# Chlorocebus sabaeus FMNL3 Formin like 3

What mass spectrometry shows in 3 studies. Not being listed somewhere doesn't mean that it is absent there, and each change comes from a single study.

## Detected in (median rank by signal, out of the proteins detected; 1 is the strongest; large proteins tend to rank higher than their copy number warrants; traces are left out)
  Vero E6 cells (Chlorocebus sabaeus with Severe acute respiratory syndrome coronavirus 2); #1600 of 5200 (2 studies, 1200 to 2100)
  Vero E6 cells; #1600 of 5100 (2 studies, 1300 to 1900)
  COS-7 cells; #2800 of 7900 (1 study)